## park E3 ubiquitin-protein ligase parkin in Drosophila melanogaster [Q7KTX7]

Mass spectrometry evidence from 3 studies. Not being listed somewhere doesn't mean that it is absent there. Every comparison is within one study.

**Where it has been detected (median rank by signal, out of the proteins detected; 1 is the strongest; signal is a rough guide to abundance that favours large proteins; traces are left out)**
larva  rank 3400 of 5000 (1 study)
prepupa  rank 4000 of 6900 (1 study)

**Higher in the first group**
P. entomophila infection (16 h) vs uninfected — dissected guts of adult male Drosophila melanogaster — quantified only in male 16 h infected (n=5)

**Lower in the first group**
salm knockdown vs wild type — indirect flight muscles of adult Drosophila melanogaster — 3.6-fold (n=2)

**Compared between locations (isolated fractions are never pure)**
jump muscle vs flight muscle — Drosophila melanogaster — 7.9-fold lower (n=2)